== Caenorhabditis elegans gcst-1, Aminomethyltransferase [Q22968] ==

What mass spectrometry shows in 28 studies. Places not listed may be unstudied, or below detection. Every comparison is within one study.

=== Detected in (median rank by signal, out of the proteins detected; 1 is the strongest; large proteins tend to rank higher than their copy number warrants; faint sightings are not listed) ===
- young adult	rank 280 of 4900 (3 studies, 250 to 620)
- intestine	rank 220 of 2100 (1 study)
- whole animal	rank 360 of 4300 (5 studies, 340 to 420)
- whole body	rank 390 of 4700 (7 studies, 310 to 800)
- larva	rank 440 of 3300 (1 study)
- whole organism	rank 510 of 4100 (6 studies, 380 to 850)
- dauer larva	rank 530 of 3100 (1 study)
- L4 larva	rank 400 of 1700 (1 study)
- whole worm	rank 520 of 1400 (1 study)
- gonad	rank 720 of 2500 (1 study)
- adult worm	rank 860 of 2100 (1 study)

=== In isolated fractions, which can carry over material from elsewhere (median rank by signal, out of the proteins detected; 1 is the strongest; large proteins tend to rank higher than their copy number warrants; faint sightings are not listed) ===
- whole animal, insoluble fraction	rank 260 of 3900 (1 study)
- whole-animal lysate, insoluble fraction	rank 300 of 2700 (1 study)
- whole animal, polysomes	rank 510 of 2900 (1 study)
- whole-animal lysate, soluble fraction	rank 710 of 4000 (1 study)

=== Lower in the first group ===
- adult day 10 vs adult day 1 — single whole adult Caenorhabditis elegans worms — 1.9× (n=10)
- adult day 10 vs adult day 5 — single whole adult Caenorhabditis elegans worms — 1.6× (n=10)
- day 6 vs day 0, wild type — insoluble protein aggregates from Caenorhabditis elegans — 2.2× (n=3)
- day 5 vs day 1 of adulthood, wild type — whole adult C. elegans worms — 2.5× (n=4)
- day 15 vs day 1 of adulthood, wild type — whole adult C. elegans worms — 3.5× (n=4)
- adult day 12 vs adult day 2, both control RNAi — whole adult Caenorhabditis elegans worms fed E. coli HT115 — 1.7× (n=5)
- 200 µg/mL silica nanoparticles vs water mock control — whole 4-day-old adult Caenorhabditis elegans EG1285 unc-47p::GFP GABAergic reporter worms — 1.6× (n=6)

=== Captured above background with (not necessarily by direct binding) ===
- anti-Lys48-linked polyubiquitin IP vs anti-FLAG control IP — immunoprecipitates from wild-type Caenorhabditis elegans at day 5 of adulthood — 3.1× (n=3)

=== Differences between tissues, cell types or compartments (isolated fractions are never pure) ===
- gonad vs intestine, single-worm tissue — Caenorhabditis elegans — 7.5× lower (n=6)
- gonad vs intestine, tissue pooled from five worms — Caenorhabditis elegans — 6.8× lower (n=4)
- gonad vs intestine — Caenorhabditis elegans — 14× lower (n=3)